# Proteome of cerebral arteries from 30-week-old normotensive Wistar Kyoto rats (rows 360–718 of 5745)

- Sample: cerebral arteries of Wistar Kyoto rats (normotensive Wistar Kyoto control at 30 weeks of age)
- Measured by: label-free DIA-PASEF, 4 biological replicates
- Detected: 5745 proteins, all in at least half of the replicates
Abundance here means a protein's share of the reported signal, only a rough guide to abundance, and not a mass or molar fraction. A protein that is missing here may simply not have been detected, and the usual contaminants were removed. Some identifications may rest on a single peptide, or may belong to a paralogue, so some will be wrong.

gene,protein,amount (%)
Glo1,Lactoylglutathione lyase,0.054
Ak3,"GTP:AMP phosphotransferase AK3, mitochondrial",0.054
Adh5,Alcohol dehydrogenase class-3,0.054
Dbnl,Drebrin-like protein,0.054
Slc25a20,Mitochondrial carnitine/acylcarnitine carrier protein,0.053
Fahd1,"Oxaloacetate tautomerase FAHD1, mitochondrial",0.053
Gstk1,Glutathione S-transferase kappa 1,0.053
Gda,Guanine deaminase,0.053
Hspd1,"60 kDa heat shock protein, mitochondrial",0.053
Camk2g,Calcium/calmodulin-dependent protein kinase type II subunit gamma,0.053
Nucb1,Nucleobindin-1,0.053
Etfa,"Electron transfer flavoprotein subunit alpha, mitochondrial",0.052
Pafah1b1,Platelet-activating factor acetylhydrolase IB subunit alpha,0.052
Tmed4,,0.052
Got1,"Aspartate aminotransferase, cytoplasmic",0.052
Acadvl,"Very long-chain specific acyl-CoA dehydrogenase, mitochondrial",0.052
Gdi2,Rab GDP dissociation inhibitor beta,0.052
Get3,ATPase Get3,0.052
Ndufb7,,0.052
Alcam,CD166 antigen,0.052
Mtch2,,0.051
Me2,,0.051
Ldha,L-lactate dehydrogenase A chain,0.051
Lgals3,Galectin-3,0.051
Dld,"Dihydrolipoyl dehydrogenase, mitochondrial",0.051
Mapk1,Mitogen-activated protein kinase 1,0.051
Tmsb10,Thymosin beta-10,0.051
Ak1,Adenylate kinase isoenzyme 1,0.051
Txndc5,,0.051
Hspa4,Heat shock 70 kDa protein 4,0.051
Prdx6,Peroxiredoxin-6,0.051
Ivd,"Isovaleryl-CoA dehydrogenase, mitochondrial",0.051
Etfdh,"Electron transfer flavoprotein-ubiquinone oxidoreductase, mitochondrial",0.05
Capn2,Calpain-2 catalytic subunit,0.05
Dtna,,0.05
Sacm1l,Phosphatidylinositol-3-phosphatase SAC1,0.05
Dnpep,,0.05
Endod1,,0.05
Anxa11,,0.05
Lman2,,0.05
Arhgef7,Rho guanine nucleotide exchange factor 7,0.05
Thbd,,0.05
Atp5f1d,"ATP synthase F(1) complex subunit delta, mitochondrial",0.049
Pebp1,Phosphatidylethanolamine-binding protein 1,0.049
Akr1a1,Aldo-keto reductase family 1 member A1,0.049
Vat1,Synaptic vesicle membrane protein VAT-1 homolog,0.049
Srsf7,,0.049
Sqor,,0.049
Rack1,Small ribosomal subunit protein RACK1,0.049
Capzb,F-actin-capping protein subunit beta,0.049
Utrn,Utrophin,0.049
Prdx2,Peroxiredoxin-2,0.049
Opa1,"Dynamin-like GTPase OPA1, mitochondrial",0.048
Myadm,Myeloid-associated differentiation marker,0.048
Ada,Adenosine deaminase,0.048
Ube2n,Ubiquitin-conjugating enzyme E2 N,0.048
Vdac3,Non-selective voltage-gated ion channel VDAC3,0.048
Micos13,,0.048
Fmo2,Dimethylaniline monooxygenase [N-oxide-forming] 2,0.048
Lsamp,Limbic system-associated membrane protein,0.048
Ywhag,14-3-3 protein gamma,0.048
Slc25a12,"Electrogenic aspartate/glutamate antiporter SLC25A12, mitochondrial",0.047
B2m,Beta-2-microglobulin,0.047
Tmpo,"Lamina-associated polypeptide 2, isoform beta",0.047
Dars1,"Aspartate--tRNA ligase, cytoplasmic",0.047
Vwf,von Willebrand factor,0.047
Hprt1,Hypoxanthine-guanine phosphoribosyltransferase,0.047
Qki,KH domain-containing RNA-binding protein QKI,0.047
Slc2a1,"Solute carrier family 2, facilitated glucose transporter member 1",0.047
Hadha,"Trifunctional enzyme subunit alpha, mitochondrial",0.047
Psmd11,26S proteasome non-ATPase regulatory subunit 11,0.047
Pbxip1,Pre-B-cell leukemia transcription factor-interacting protein 1,0.047
Tep1,Telomerase protein component 1,0.046
Hibadh,"3-hydroxyisobutyrate dehydrogenase, mitochondrial",0.046
Kcnj13,Inward rectifier potassium channel 13,0.046
Fkbp3,,0.046
Pygm,"Glycogen phosphorylase, muscle form",0.046
Acot9,,0.046
Thy1,Thy-1 membrane glycoprotein,0.046
Sfxn1,Sideroflexin-1,0.045
Ywhaq,14-3-3 protein theta,0.045
Dbi,Acyl-CoA-binding protein,0.045
Ndufb9,,0.045
Ndufb5,,0.045
Bphl,,0.045
Cct2,T-complex protein 1 subunit beta,0.045
Naxd,ATP-dependent (S)-NAD(P)H-hydrate dehydratase,0.045
Hyou1,Hypoxia up-regulated protein 1,0.044
Atp5pd,"ATP synthase peripheral stalk subunit d, mitochondrial",0.044
Ndufa8,,0.044
Psma3,Proteasome subunit alpha type-3,0.044
Rcn1,,0.044
Pgd,"6-phosphogluconate dehydrogenase, decarboxylating",0.044
Col6a3,,0.044
Lamp2,Lysosome-associated membrane glycoprotein 2,0.044
ENSRNOG00000068086,,0.044
Fasn,Fatty acid synthase,0.044
Ubr3,,0.044
Prkacb,cAMP-dependent protein kinase catalytic subunit beta,0.044
Nampt,Nicotinamide phosphoribosyltransferase,0.044
Plpbp,,0.044
Por,NADPH--cytochrome P450 reductase,0.044
Col12a1,Collagen alpha-1(XII) chain,0.043
Tubb2a,Tubulin beta-2A chain,0.043
Trim47,,0.043
Snx6,,0.043
Atp5me,"ATP synthase F(0) complex subunit e, mitochondrial",0.043
Capg,Macrophage-capping protein,0.043
Gng11,Guanine nucleotide-binding protein G(I)/G(S)/G(O) subunit gamma-11,0.043
Add1,Alpha-adducin,0.043
Ptgds,Prostaglandin-H2 D-isomerase,0.043
Sec23a,,0.043
Cav1,Caveolin-1,0.042
Tgm2,Protein-glutamine gamma-glutamyltransferase 2,0.042
AABR07044388.2,Tenascin XB,0.042
Taldo1,Transaldolase,0.042
LOC687679,,0.042
Lta4h,Leukotriene A-4 hydrolase,0.042
Tmem109,Voltage-gated monoatomic cation channel TMEM109,0.042
Nexn,Nexilin,0.042
Atad1,Outer mitochondrial transmembrane helix translocase,0.042
Stt3a,,0.042
Cat,Catalase,0.042
Scpep1,Retinoid-inducible serine carboxypeptidase,0.042
Ndufb1,NADH dehydrogenase [ubiquinone] 1 beta subcomplex subunit 1,0.041
Lman1,Protein ERGIC-53,0.041
Gyg1,Glycogenin-1,0.041
Rab5b,,0.041
Dlg1,Disks large homolog 1,0.041
Ehd3,EH domain-containing protein 3,0.041
Mvp,Major vault protein,0.041
Parva,Alpha-parvin,0.041
Hspe1,"10 kDa heat shock protein, mitochondrial",0.041
Acsl1,Long-chain-fatty-acid--CoA ligase 1,0.041
Tjp1,Tight junction protein ZO-1,0.041
Septin11,Septin-11,0.041
Cpt1a,"Carnitine O-palmitoyltransferase 1, liver isoform",0.041
Mlec,Malectin,0.041
Ogn,,0.04
Esd,S-formylglutathione hydrolase,0.04
Prkcd,Protein kinase C delta type,0.04
Tapbp,,0.04
Sf3b3,,0.04
Vps29,Vacuolar protein sorting-associated protein 29,0.04
Nherf1,Na(+)/H(+) exchange regulatory cofactor NHE-RF1,0.04
Podxl,Podocalyxin,0.04
Crk,Adapter molecule crk,0.04
Rpn2,Dolichyl-diphosphooligosaccharide--protein glycosyltransferase subunit 2,0.04
Hadhb,"Trifunctional enzyme subunit beta, mitochondrial",0.04
Reep6,Receptor expression-enhancing protein 6,0.04
Mul1,,0.039
Rbbp9,Serine hydrolase RBBP9,0.039
Esyt2,,0.039
Cct4,T-complex protein 1 subunit delta,0.039
Filip1l,,0.039
Ociad1,OCIA domain-containing protein 1,0.039
Ube2l3,,0.039
Psmb1,Proteasome subunit beta type-1,0.039
Cpne3,,0.039
Ndufb6,,0.039
Ptpn11,Tyrosine-protein phosphatase non-receptor type 11,0.039
Dusp3,,0.039
Ugp2,,0.039
Itgav,,0.038
Erp44,,0.038
Pde3a,"cGMP-inhibited 3',5'-cyclic phosphodiesterase 3A",0.038
G3bp1,,0.038
Hdgf,Hepatoma-derived growth factor,0.038
Plxnb2,,0.038
Ckap4,,0.038
Acss1,,0.038
Txndc12,Thioredoxin domain-containing protein 12,0.038
Cd44,CD44 antigen,0.038
Anp32b,Acidic leucine-rich nuclear phosphoprotein 32 family member B,0.038
Niban2,Protein Niban 2,0.038
Timm10,Mitochondrial import inner membrane translocase subunit Tim10,0.038
Nhlrc2,,0.038
Vasp,,0.038
Stat1,,0.038
Pitpna,Phosphatidylinositol transfer protein alpha isoform,0.038
Irag1,,0.038
Synj2bp,Synaptojanin-2-binding protein,0.038
Ndufb8,,0.038
Fn1,Fibronectin,0.038
Aspa,Aspartoacylase,0.037
Bcas2,,0.037
Rab33b,,0.037
Pex14,Peroxisomal membrane protein PEX14,0.037
Pls3,Plastin-3,0.037
Rcn3,Reticulocalbin-3,0.037
Sntb2,,0.037
Dmpk,,0.037
Ndufs6l1,,0.037
Snd1,Staphylococcal nuclease domain-containing protein 1,0.037
Sccpdh,Saccharopine dehydrogenase-like oxidoreductase,0.037
Snrnp200,U5 small nuclear ribonucleoprotein 200 kDa helicase,0.037
Apoe,Apolipoprotein E,0.037
Myof,,0.036
Npepps,,0.036
Hnrnpa0,,0.036
Alg2,,0.036
Rps3a,Small ribosomal subunit protein eS1,0.036
Arpc1b,Actin-related protein 2/3 complex subunit 1B,0.036
Lims2,,0.036
Rcn2,Reticulocalbin-2,0.036
Ppp1r12a,Protein phosphatase 1 regulatory subunit 12A,0.036
Dbt,,0.036
Cask,Peripheral plasma membrane protein CASK,0.036
Psmd1,26S proteasome non-ATPase regulatory subunit 1,0.036
Inpp5a,Inositol polyphosphate-5-phosphatase A,0.036
Abracl,,0.036
Rars1,"Arginine--tRNA ligase, cytoplasmic",0.036
Hspa2,Heat shock-related 70 kDa protein 2,0.036
Psmd3,,0.036
Sparcl1,SPARC-like protein 1,0.036
Mapk15,Mitogen-activated protein kinase 15,0.036
Fh,"Fumarate hydratase, mitochondrial",0.036
Pitpnb,Phosphatidylinositol transfer protein beta isoform,0.035
Hnrnph3,,0.035
Col4a3,,0.035
Pea15,Astrocytic phosphoprotein PEA-15,0.035
Plp1,Myelin proteolipid protein,0.035
Spcs1,,0.035
Lama4,,0.035
Ahcy,Adenosylhomocysteinase,0.035
Suclg2,,0.035
Eprs1,,0.035
Lrpprc,"Leucine-rich PPR motif-containing protein, mitochondrial",0.035
Tardbp,,0.035
Blvrb,,0.034
Nipsnap2,,0.034
Gnao1,Guanine nucleotide-binding protein G(o) subunit alpha,0.034
Akr7a2,Aflatoxin B1 aldehyde reductase member 2,0.034
Lamc1,,0.034
Rrbp1,,0.034
Ednra,Endothelin-1 receptor,0.034
Otub1,Ubiquitin thioesterase OTUB1,0.034
Stxbp1,Syntaxin-binding protein 1,0.034
Septin2,Septin-2,0.034
Dnm1l,Dynamin-1-like protein,0.034
Cct7,,0.034
Pgghg,,0.034
Hip1,,0.034
Ywhab,14-3-3 protein beta/alpha,0.034
Aldh1a2,Retinal dehydrogenase 2,0.034
Rdh11,,0.034
Ppp1r12b,,0.034
Flnc,Filamin-C,0.034
Sorbs3,,0.033
Sardh,"Sarcosine dehydrogenase, mitochondrial",0.033
Apmap,Adipocyte plasma membrane-associated protein,0.033
Glb1,,0.033
Pfas,,0.033
Dmd,Dystrophin,0.033
Septin8,Septin-8,0.033
Ndufs4,"NADH dehydrogenase [ubiquinone] iron-sulfur protein 4, mitochondrial",0.033
Ddx3y,,0.033
Septin9,Septin-9,0.033
Itga8,,0.033
Dctn1,Dynactin subunit 1,0.033
Atox1,Copper transport protein ATOX1,0.033
Ppp1cb,Serine/threonine-protein phosphatase PP1-beta catalytic subunit,0.033
Ddt,D-dopachrome decarboxylase,0.033
S100b,Protein S100-B,0.033
Snx3,Sorting nexin-3,0.033
Rbp1,Retinol-binding protein 1,0.033
Cox6b1,Cytochrome c oxidase subunit 6B1,0.033
Dnajb4,,0.033
Sdhc,,0.033
Hkdc1,,0.033
Eif4a2,Eukaryotic initiation factor 4A-II,0.032
Dnaja2,DnaJ homolog subfamily A member 2,0.032
Coro1b,Coronin-1B,0.032
Hars1,,0.032
Gstm7,Glutathione S-transferase Mu 7,0.032
Ces2g,,0.032
Pecam1,Platelet endothelial cell adhesion molecule,0.032
Enpep,Glutamyl aminopeptidase,0.032
Npepl1,,0.032
Psmd7,,0.032
H1-0,Histone H1.0,0.032
Armc1,,0.032
Eif3i,Eukaryotic translation initiation factor 3 subunit I,0.032
Sh3bgrl1,,0.032
Purb,Transcriptional regulator protein Pur-beta,0.032
Ndufv3,"NADH dehydrogenase [ubiquinone] flavoprotein 3, mitochondrial",0.032
Sh3glb1,Endophilin-B1,0.032
Ndufv2,"NADH dehydrogenase [ubiquinone] flavoprotein 2, mitochondrial",0.032
Cracr2a,,0.032
Gclc,Glutamate--cysteine ligase catalytic subunit,0.032
Serpinb6a,,0.032
Rpl5,Large ribosomal subunit protein uL18,0.032
Plcd1,"1-phosphatidylinositol 4,5-bisphosphate phosphodiesterase delta-1",0.032
Ube4b,,0.032
Lum,Lumican,0.032
Dlst,"Dihydrolipoyllysine-residue succinyltransferase component of 2-oxoglutarate dehydrogenase complex, mitochondrial",0.031
Psip1,PC4 and SFRS1-interacting protein,0.031
Bckdha,"2-oxoisovalerate dehydrogenase subunit alpha, mitochondrial",0.031
Cgnl1,,0.031
Efhd1,,0.031
Asph,,0.031
Srsf1,,0.031
Gnaq,Guanine nucleotide-binding protein G(q) subunit alpha,0.031
Cox7b,"Cytochrome c oxidase subunit 7B, mitochondrial",0.031
Efhd2,EF-hand domain-containing protein D2,0.031
Nsf,Vesicle-fusing ATPase,0.031
Arhgap1,,0.031
Itpr1,"Inositol 1,4,5-trisphosphate-gated calcium channel ITPR1",0.031
Pcyox1,Prenylcysteine oxidase 1,0.031
Map1b,Microtubule-associated protein 1B,0.031
Atp2b4,Plasma membrane calcium-transporting ATPase 4,0.031
Lmnb2,,0.031
Ndrg2,Protein NDRG2,0.03
Hspb6,Heat shock protein beta-6,0.03
Copb1,Coatomer subunit beta,0.03
Ap2m1,AP-2 complex subunit mu,0.03
Eml2,Echinoderm microtubule-associated protein-like 2,0.03
Fis1,Mitochondrial fission 1 protein,0.03
Mapk3,Mitogen-activated protein kinase 3,0.03
Cisd3,,0.03
Rock1,Rho-associated protein kinase 1,0.03
Sfpq,,0.03
Nptn,Neuroplastin,0.03
Tsn,,0.03
Cnpy2,,0.03
Ctsa,,0.03
Atp5mg,"ATP synthase F(0) complex subunit g, mitochondrial",0.03
Slc1a2,Excitatory amino acid transporter 2,0.03
Dpp7,Dipeptidyl peptidase 2,0.03
Fkbp1a,Peptidyl-prolyl cis-trans isomerase FKBP1A,0.03
Ciao2b,,0.03
Col1a1,Collagen alpha-1(I) chain,0.03
Abhd12,Lysophosphatidylserine lipase ABHD12,0.03
Tuba1c,Tubulin alpha-1C chain,0.03
Rps6,Small ribosomal subunit protein eS6,0.029
Slc1a3,Excitatory amino acid transporter 1,0.029
Atp1a3,Sodium/potassium-transporting ATPase subunit alpha-3,0.029
ENSRNOG00000065195,,0.029
Vcam1,Vascular cell adhesion protein 1,0.029
Enah,,0.029
Cct3,T-complex protein 1 subunit gamma,0.029
H1-5,Histone H1.5,0.029
Fbxw8,F-box/WD repeat-containing protein 8,0.029
Ranbp1,,0.029
Nt5c2,Cytosolic purine 5'-nucleotidase,0.029
Pon2,Serum paraoxonase/arylesterase 2,0.029
Nme3,,0.029
Alyref,,0.029
Tst,Thiosulfate sulfurtransferase,0.029
Nt5dc2,5'-nucleotidase domain-containing protein 2,0.029
Cfl2,,0.029
Aldh1a1,Aldehyde dehydrogenase 1A1,0.029
Ndufa12,,0.029
Rab12,Ras-related protein Rab-12,0.029
Pdap1,28 kDa heat- and acid-stable phosphoprotein,0.029
Dglucy,,0.029
Arpc1a,Actin-related protein 2/3 complex subunit 1A,0.028
Scrn1,Secernin-1,0.028
Fmo1,Flavin-containing monooxygenase 1,0.028